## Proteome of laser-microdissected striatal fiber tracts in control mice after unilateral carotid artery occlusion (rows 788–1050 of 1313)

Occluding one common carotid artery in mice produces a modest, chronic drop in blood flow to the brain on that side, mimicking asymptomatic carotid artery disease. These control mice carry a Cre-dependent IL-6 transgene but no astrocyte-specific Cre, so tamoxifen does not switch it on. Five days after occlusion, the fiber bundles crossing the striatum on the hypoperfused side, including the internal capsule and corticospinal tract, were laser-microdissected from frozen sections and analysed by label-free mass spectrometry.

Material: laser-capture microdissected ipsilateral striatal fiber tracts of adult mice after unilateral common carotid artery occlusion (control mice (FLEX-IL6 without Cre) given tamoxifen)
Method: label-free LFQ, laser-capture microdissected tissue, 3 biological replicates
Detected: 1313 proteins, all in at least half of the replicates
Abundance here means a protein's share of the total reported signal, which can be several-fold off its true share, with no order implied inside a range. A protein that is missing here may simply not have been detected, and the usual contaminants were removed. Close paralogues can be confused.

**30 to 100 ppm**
{"gene": "Ablim2", "name": "Actin-binding LIM protein 2"}
{"gene": "Acacb/Acaca", "name": "Acetyl-CoA carboxylase 2"}
{"gene": "Acadl", "name": "Long-chain specific acyl-CoA dehydrogenase, mitochondrial"}
{"gene": "Acat2", "name": "Acetyl-CoA acetyltransferase, cytosolic"}
{"gene": "Acp1", "name": "Low molecular weight phosphotyrosine protein phosphatase"}
{"gene": "Adap1", "name": "ArfGAP with dual PH domains 1"}
{"gene": "Ahsa1", "name": "Activator of 90 kDa heat shock protein ATPase homolog 1"}
{"gene": "Ak3", "name": "GTP:AMP phosphotransferase AK3, mitochondrial"}
{"gene": "Aldh1a1", "name": "Aldehyde dehydrogenase 1A1"}
{"gene": "Aldh7a1", "name": "Alpha-aminoadipic semialdehyde dehydrogenase"}
{"gene": "Anks1b", "name": "Ankyrin repeat and sterile alpha motif domain-containing protein 1B"}
{"gene": "Ap3b2", "name": "AP-3 complex subunit beta-2"}
{"gene": "Arpc5", "name": "Actin-related protein 2/3 complex subunit 5"}
{"gene": "Aspa", "name": "Aspartoacylase"}
{"gene": "Atl1", "name": "Atlastin-1"}
{"gene": "Atox1", "name": "Copper transport protein ATOX1"}
{"gene": "Blmh", "name": "Bleomycin hydrolase"}
{"gene": "Btbd8", "name": "BTB/POZ domain-containing protein 8"}
{"gene": "C1qc", "name": "Complement C1q subcomponent subunit C"}
{"gene": "Cacna2d1", "name": "Voltage-dependent calcium channel subunit alpha-2/delta-1"}
{"gene": "Camk1d", "name": "Calcium/calmodulin-dependent protein kinase type 1D"}
{"gene": "Camk2d", "name": "Calcium/calmodulin-dependent protein kinase type II subunit delta"}
{"gene": "Carhsp1", "name": "Calcium-regulated heat stable protein 1"}
{"gene": "Caskin1", "name": "Caskin-1"}
{"gene": "Cdc37", "name": "Hsp90 co-chaperone Cdc37"}
{"gene": "Cdk5", "name": "Cyclin-dependent kinase 5"}
{"gene": "Celf2", "name": "CUGBP Elav-like family member 2"}
{"gene": "Chchd6", "name": "MICOS complex subunit Mic25"}
{"gene": "Clasp2", "name": "CLIP-associating protein 2"}
{"gene": "Cntnap1", "name": "Contactin-associated protein 1"}
{"gene": "Coro1b", "name": "Coronin-1B"}
{"gene": "Cpeb4", "name": "Cytoplasmic polyadenylation element-binding protein 4"}
{"gene": "Cpne5", "name": "Copine-5"}
{"gene": "Crk", "name": "Adapter molecule crk"}
{"gene": "Csnk2a1", "name": "Casein kinase II subunit alpha"}
{"gene": "Ctnna2", "name": "Catenin alpha-2"}
{"gene": "Cyb5b", "name": "Cytochrome b5 type B"}
{"gene": "Ddt", "name": "D-dopachrome decarboxylase"}
{"gene": "Ddx1", "name": "ATP-dependent RNA helicase DDX1"}
{"gene": "Dgkb", "name": "Diacylglycerol kinase beta"}
{"gene": "Dlg1", "name": "Disks large homolog 1"}
{"gene": "Dnaja1", "name": "DnaJ homolog subfamily A member 1"}
{"gene": "Dpp6", "name": "A-type potassium channel modulatory protein DPP6"}
{"gene": "Dtd1", "name": "D-aminoacyl-tRNA deacylase 1"}
{"gene": "Dync1li2", "name": "Cytoplasmic dynein 1 light intermediate chain 2"}
{"gene": "Eef1d", "name": "Elongation factor 1-delta"}
{"gene": "Ehd3", "name": "EH domain-containing protein 3"}
{"gene": "Eif1/Eif1b", "name": "Eukaryotic translation initiation factor 1"}
{"gene": "Eif4b", "name": "Eukaryotic translation initiation factor 4B"}
{"gene": "Elavl1", "name": "ELAV-like protein 1"}
{"gene": "Eloc", "name": "Elongin-C"}
{"gene": "Endod1", "name": "Endonuclease domain-containing 1 protein"}
{"gene": "Ezr", "name": "Ezrin"}
{"gene": "Fau", "name": "Ubiquitin-like FUBI-ribosomal protein eS30 fusion protein"}
{"gene": "Flot1", "name": "Flotillin-1"}
{"gene": "Gabarapl1/Gabarap", "name": "Gamma-aminobutyric acid receptor-associated protein-like 1"}
{"gene": "Gars1", "name": "Glycine--tRNA ligase"}
{"gene": "Gdap1", "name": "Ganglioside-induced differentiation-associated protein 1"}
{"gene": "Gm6793", "name": "Heterogeneous nuclear ribonucleoprotein A3"}
{"gene": "Gnal", "name": "Guanine nucleotide-binding protein G(olf) subunit alpha"}
{"gene": "Gnaz", "name": "Guanine nucleotide-binding protein G(z) subunit alpha"}
{"gene": "Gpx4", "name": "Phospholipid hydroperoxide glutathione peroxidase GPX4"}
{"gene": "Grb2", "name": "Growth factor receptor-bound protein 2"}
{"gene": "Gria2", "name": "Glutamate receptor 2"}
{"gene": "Grn", "name": "Progranulin"}
{"gene": "Hadhb", "name": "Trifunctional enzyme subunit beta, mitochondrial"}
{"gene": "Hdgf", "name": "Hepatoma-derived growth factor"}
{"gene": "Hebp1", "name": "Heme-binding protein 1"}
{"gene": "Hepacam", "name": "Hepatic and glial cell adhesion molecule"}
{"gene": "Hnrnpab", "name": "Heterogeneous nuclear ribonucleoprotein A/B"}
{"gene": "Hnrnpdl", "name": "Heterogeneous nuclear ribonucleoprotein D-like"}
{"gene": "Hnrnpm", "name": "Heterogeneous nuclear ribonucleoprotein M"}
{"gene": "Hsbp1", "name": "Heat shock factor-binding protein 1"}
{"gene": "Hsd17b10", "name": "3-hydroxyacyl-CoA dehydrogenase type-2"}
{"gene": "Hspa2", "name": "Heat shock-related 70 kDa protein 2"}
{"gene": "Hyou1", "name": "Hypoxia up-regulated protein 1"}
{"gene": "Icam5", "name": "Intercellular adhesion molecule 5"}
{"gene": "Idh1", "name": "Isocitrate dehydrogenase [NADP] cytoplasmic"}
{"gene": "Iqsec1", "name": "IQ motif and SEC7 domain-containing protein 1"}
{"gene": "Iqsec3", "name": "IQ motif and SEC7 domain-containing protein 3"}
{"gene": "Ivd", "name": "Isovaleryl-CoA dehydrogenase, mitochondrial"}
{"gene": "Khsrp", "name": "Far upstream element-binding protein 2"}
{"gene": "Kiaa0513", "name": "Uncharacterized protein KIAA0513"}
{"gene": "Klc1", "name": "Kinesin light chain 1"}
{"gene": "L1cam", "name": "Neural cell adhesion molecule L1"}
{"gene": "Lancl1", "name": "Glutathione S-transferase LANCL1"}
{"gene": "Lmnb1", "name": "Lamin-B1"}
{"gene": "Mapre1", "name": "Microtubule-associated protein RP/EB family member 1"}
{"gene": "Marcksl1", "name": "MARCKS-related protein"}
{"gene": "Mark1", "name": "Serine/threonine-protein kinase MARK1"}
{"gene": "Mat2a", "name": "S-adenosylmethionine synthase isoform type-2"}
{"gene": "Mpc1", "name": "Mitochondrial pyruvate carrier 1"}
{"gene": "Mtcl3", "name": "Microtubule cross-linking factor 3"}
{"gene": "Myh9", "name": "Myosin-9"}
{"gene": "Myo1d", "name": "Unconventional myosin-Id"}
{"gene": "Nap1l1", "name": "Nucleosome assembly protein 1-like 1"}
{"gene": "Naxe", "name": "NAD(P)H-hydrate epimerase"}
{"gene": "Ncs1", "name": "Neuronal calcium sensor 1"}
{"gene": "Ndufb5", "name": "NADH dehydrogenase [ubiquinone] 1 beta subcomplex subunit 5, mitochondrial"}
{"gene": "Ndufb6", "name": "NADH dehydrogenase [ubiquinone] 1 beta subcomplex subunit 6"}
{"gene": "Ndufb9", "name": "NADH dehydrogenase [ubiquinone] 1 beta subcomplex subunit 9"}
{"gene": "Ndufv3", "name": "NADH dehydrogenase [ubiquinone] flavoprotein 3, mitochondrial"}
{"gene": "Necap1", "name": "Adaptin ear-binding coat-associated protein 1"}
{"gene": "Ngef", "name": "Ephexin-1"}
{"gene": "Opalin", "name": "Opalin"}
{"gene": "Padi2", "name": "Protein-arginine deiminase type-2"}
{"gene": "Pafah1b2", "name": "Platelet-activating factor acetylhydrolase IB subunit alpha2"}
{"gene": "Pak2", "name": "Serine/threonine-protein kinase PAK 2"}
{"gene": "Pcbp2", "name": "Poly(rC)-binding protein 2"}
{"gene": "Pclo", "name": "Protein piccolo"}
{"gene": "Pde1a", "name": "Dual specificity calcium/calmodulin-dependent 3',5'-cyclic nucleotide phosphodiesterase 1A"}
{"gene": "Pfdn2", "name": "Prefoldin subunit 2"}
{"gene": "Pfdn6", "name": "Prefoldin subunit 6"}
{"gene": "Pgd", "name": "6-phosphogluconate dehydrogenase, decarboxylating"}
{"gene": "Pgp", "name": "Glycerol-3-phosphate phosphatase"}
{"gene": "Phpt1", "name": "14 kDa phosphohistidine phosphatase"}
{"gene": "Pip5k1c", "name": "Phosphatidylinositol 4-phosphate 5-kinase type-1 gamma"}
{"gene": "Pls3", "name": "Plastin-3"}
{"gene": "Ppme1", "name": "Protein phosphatase methylesterase 1"}
{"gene": "Ppp1r9b", "name": "Neurabin-2"}
{"gene": "Prkar1a", "name": "cAMP-dependent protein kinase type I-alpha regulatory subunit"}
{"gene": "Prkar2a", "name": "cAMP-dependent protein kinase type II-alpha regulatory subunit"}
{"gene": "Prkce", "name": "Protein kinase C epsilon type"}
{"gene": "Prps1/Prps2", "name": "Ribose-phosphate pyrophosphokinase 1"}
{"gene": "Psma3", "name": "Proteasome subunit alpha type-3"}
{"gene": "Psmb4", "name": "Proteasome subunit beta type-4"}
{"gene": "Psmc2", "name": "26S proteasome regulatory subunit 7"}
{"gene": "Psmc3", "name": "26S proteasome regulatory subunit 6A"}
{"gene": "Psmc4", "name": "26S proteasome regulatory subunit 6B"}
{"gene": "Psmc6", "name": "26S proteasome regulatory subunit 10B"}
{"gene": "Ptpa", "name": "Serine/threonine-protein phosphatase 2A activator"}
{"gene": "Purb", "name": "Transcriptional regulator protein Pur-beta"}
{"gene": "Qki", "name": "KH domain-containing RNA-binding protein QKI"}
{"gene": "Rab35", "name": "Ras-related protein Rab-35"}
{"gene": "Rab5a", "name": "Ras-related protein Rab-5A"}
{"gene": "Rab5b", "name": "Ras-related protein Rab-5B"}
{"gene": "Rack1", "name": "Small ribosomal subunit protein RACK1"}
{"gene": "Rap1gap", "name": "Rap1 GTPase-activating protein 1"}
{"gene": "Rdx", "name": "Radixin"}
{"gene": "Reep5", "name": "Receptor expression-enhancing protein 5"}
{"gene": "Rida", "name": "2-iminobutanoate/2-iminopropanoate deaminase"}
{"gene": "Rock2", "name": "Rho-associated protein kinase 2"}
{"gene": "Rpl10a", "name": "Large ribosomal subunit protein uL1"}
{"gene": "Rpl12", "name": "Large ribosomal subunit protein uL11"}
{"gene": "Rpl17", "name": "Large ribosomal subunit protein uL22"}
{"gene": "Rpl18a", "name": "Large ribosomal subunit protein eL20"}
{"gene": "Rpl22", "name": "Large ribosomal subunit protein eL22"}
{"gene": "Rpl27", "name": "Large ribosomal subunit protein eL27"}
{"gene": "Rpl30", "name": "Large ribosomal subunit protein eL30"}
{"gene": "Rpl35a", "name": "Large ribosomal subunit protein eL33"}
{"gene": "Rpl38", "name": "Large ribosomal subunit protein eL38"}
{"gene": "Rpl7", "name": "Large ribosomal subunit protein uL30"}
{"gene": "Rpl9", "name": "Large ribosomal subunit protein uL6"}
{"gene": "Rplp0", "name": "Large ribosomal subunit protein uL10"}
{"gene": "Rplp1", "name": "Large ribosomal subunit protein P1"}
{"gene": "Rps10", "name": "Small ribosomal subunit protein eS10"}
{"gene": "Rps14", "name": "Small ribosomal subunit protein uS11"}
{"gene": "Rps20", "name": "Small ribosomal subunit protein uS10"}
{"gene": "Rps21", "name": "Small ribosomal subunit protein eS21"}
{"gene": "Rps24", "name": "Small ribosomal subunit protein eS24"}
{"gene": "Rps3", "name": "Small ribosomal subunit protein uS3"}
{"gene": "S100a6", "name": "Protein S100-A6"}
{"gene": "Sccpdh", "name": "Saccharopine dehydrogenase-like oxidoreductase"}
{"gene": "Scp2", "name": "Sterol carrier protein 2"}
{"gene": "Serpinb6", "name": "Serpin B6"}
{"gene": "Set", "name": "Protein SET"}
{"gene": "Sfxn1", "name": "Sideroflexin-1"}
{"gene": "Sgip1", "name": "SH3-containing GRB2-like protein 3-interacting protein 1"}
{"gene": "Sh3bgrl2", "name": "SH3 domain-binding glutamic acid-rich-like protein 2"}
{"gene": "Snrpd3", "name": "Small nuclear ribonucleoprotein Sm D3"}
{"gene": "Snx3", "name": "Sorting nexin-3"}
{"gene": "Srr", "name": "Serine racemase"}
{"gene": "Srsf1", "name": "Serine/arginine-rich splicing factor 1"}
{"gene": "Srsf3", "name": "Serine/arginine-rich splicing factor 3"}
{"gene": "Srsf5", "name": "Serine/arginine-rich splicing factor 5"}
{"gene": "Sub1", "name": "Activated RNA polymerase II transcriptional coactivator p15"}
{"gene": "Sugt1", "name": "Protein SGT1 homolog"}
{"gene": "Sycp2", "name": "Synaptonemal complex protein 2"}
{"gene": "Tardbp", "name": "TAR DNA-binding protein 43"}
{"gene": "Timm10", "name": "Mitochondrial import inner membrane translocase subunit Tim10"}
{"gene": "Timm13", "name": "Mitochondrial import inner membrane translocase subunit Tim13"}
{"gene": "Tollip", "name": "Toll-interacting protein"}
{"gene": "Tom1l2", "name": "TOM1-like protein 2"}
{"gene": "Trim2", "name": "Tripartite motif-containing protein 2"}
{"gene": "Tubb6", "name": "Tubulin beta-6 chain"}
{"gene": "Twf1", "name": "Twinfilin-1"}
{"gene": "Twf2", "name": "Twinfilin-2"}
{"gene": "Txndc17", "name": "Thioredoxin domain-containing protein 17"}
{"gene": "Txnl1", "name": "Thioredoxin-like protein 1"}
{"gene": "Ube2v2", "name": "Ubiquitin-conjugating enzyme E2 variant 2"}
{"gene": "Uqcr10", "name": "Cytochrome b-c1 complex subunit 9"}
{"gene": "Vat1l", "name": "Synaptic vesicle membrane protein VAT-1 homolog-like"}
{"gene": "Vta1", "name": "Vacuolar protein sorting-associated protein VTA1 homolog"}
{"gene": "Zc2hc1a", "name": "Zinc finger C2HC domain-containing protein 1A"}

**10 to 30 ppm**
{"gene": "Abi2", "description": "Abl interactor 2"}
{"gene": "Acot1/Acot2/Acot5/…", "description": "Acyl-coenzyme A thioesterase 1"}
{"gene": "Acyp2", "description": "Acylphosphatase-2"}
{"gene": "Anxa2", "description": "Annexin A2"}
{"gene": "Anxa7", "description": "Annexin A7"}
{"gene": "Ap3d1", "description": "AP-3 complex subunit delta-1"}
{"gene": "Banf1", "description": "Barrier-to-autointegration factor"}
{"gene": "Cbr3", "description": "Carbonyl reductase [NADPH] 3"}
{"gene": "Cdv3", "description": "Protein CDV3"}
{"gene": "Cntn2", "description": "Contactin-2"}
{"gene": "Cntnap2", "description": "Contactin-associated protein-like 2"}
{"gene": "Commd3", "description": "COMM domain-containing protein 3"}
{"gene": "Cops2", "description": "COP9 signalosome complex subunit 2"}
{"gene": "Dynll1", "description": "Dynein light chain 1, cytoplasmic"}
{"gene": "Erc2", "description": "ERC protein 2"}
{"gene": "Erh", "description": "Enhancer of rudimentary homolog"}
{"gene": "Fkbp2", "description": "Peptidyl-prolyl cis-trans isomerase FKBP2"}
{"gene": "Gja1", "description": "Gap junction alpha-1 protein"}
{"gene": "Glrx", "description": "Glutaredoxin-1"}
{"gene": "Guk1", "description": "Guanylate kinase"}
{"gene": "Hint2", "description": "Adenosine 5'-monophosphoramidase HINT2"}
{"gene": "Hmgn3", "description": "High mobility group nucleosome-binding domain-containing protein 3"}
{"gene": "Huwe1", "description": "E3 ubiquitin-protein ligase HUWE1"}
{"gene": "Inpp1", "description": "Inositol polyphosphate 1-phosphatase"}
{"gene": "Khdrbs1", "description": "KH domain-containing, RNA-binding, signal transduction-associated protein 1"}
{"gene": "Lamp1", "description": "Lysosome-associated membrane glycoprotein 1"}
{"gene": "Lta4h", "description": "Leukotriene A-4 hydrolase"}
{"gene": "Map6d1", "description": "MAP6 domain-containing protein 1"}
{"gene": "Mthfd1", "description": "C-1-tetrahydrofolate synthase, cytoplasmic"}
{"gene": "Ndufb1", "description": "NADH dehydrogenase [ubiquinone] 1 beta subcomplex subunit 1"}
{"gene": "Ndufb11", "description": "NADH dehydrogenase [ubiquinone] 1 beta subcomplex subunit 11, mitochondrial"}
{"gene": "Ndufb8", "description": "NADH dehydrogenase [ubiquinone] 1 beta subcomplex subunit 8, mitochondrial"}
{"gene": "Osbpl1a", "description": "Oxysterol-binding protein-related protein 1"}
{"gene": "Paics", "description": "Bifunctional phosphoribosylaminoimidazole carboxylase/phosphoribosylaminoimidazole succinocarboxamide synthetase"}
{"gene": "Pcsk1n", "description": "ProSAAS"}
{"gene": "Pdxp", "description": "Chronophin"}
{"gene": "Pfdn5", "description": "Prefoldin subunit 5"}
{"gene": "Pgls", "description": "6-phosphogluconolactonase"}
{"gene": "Plpbp", "description": "Pyridoxal phosphate homeostasis protein"}
{"gene": "Pnpo", "description": "Pyridoxine-5'-phosphate oxidase"}
{"gene": "Ppp2cb", "description": "Serine/threonine-protein phosphatase 2A catalytic subunit beta isoform"}
{"gene": "Ppp3cb", "description": "Serine/threonine-protein phosphatase 2B catalytic subunit beta isoform"}
{"gene": "Psma4", "description": "Proteasome subunit alpha type-4"}
{"gene": "Psmb2", "description": "Proteasome subunit beta type-2"}
{"gene": "Psmb3", "description": "Proteasome subunit beta type-3"}
{"gene": "Psmb7", "description": "Proteasome subunit beta type-7"}
{"gene": "Psmd11", "description": "26S proteasome non-ATPase regulatory subunit 11"}
{"gene": "Psmd12", "description": "26S proteasome non-ATPase regulatory subunit 12"}
{"gene": "Rap1a", "description": "Ras-related protein Rap-1A"}
{"gene": "Rap2b", "description": "Ras-related protein Rap-2b"}
{"gene": "Rbx1", "description": "E3 ubiquitin-protein ligase RBX1"}
{"gene": "Rps5", "description": "Small ribosomal subunit protein uS7"}
{"gene": "Rtcb", "description": "RNA-splicing ligase RtcB homolog"}
{"gene": "Scn2a", "description": "Sodium channel protein type 2 subunit alpha"}
{"gene": "Scn2b", "description": "Sodium channel regulatory subunit beta-2"}
{"gene": "Sgta", "description": "Small glutamine-rich tetratricopeptide repeat-containing protein alpha"}
{"gene": "Shank3", "description": "SH3 and multiple ankyrin repeat domains protein 3"}
{"gene": "Slc32a1", "description": "Vesicular inhibitory amino acid transporter"}
{"gene": "Smap1", "description": "Stromal membrane-associated protein 1"}
{"gene": "Snx12", "description": "Sorting nexin-12"}
{"gene": "Srm", "description": "Spermidine synthase"}
{"gene": "Strn", "description": "Striatin"}
{"gene": "Syngr3", "description": "Synaptogyrin-3"}
{"gene": "Timm8a1", "description": "Mitochondrial import inner membrane translocase subunit Tim8 A"}
{"gene": "Tjp2", "description": "Tight junction protein 2"}
{"gene": "Ube2m", "description": "NEDD8-conjugating enzyme Ubc12"}
{"gene": "Ubxn6", "description": "UBX domain-containing protein 6"}
{"gene": "Uchl3", "description": "Ubiquitin carboxyl-terminal hydrolase isozyme L3"}
{"gene": "Wdr7", "description": "WD repeat-containing protein 7"}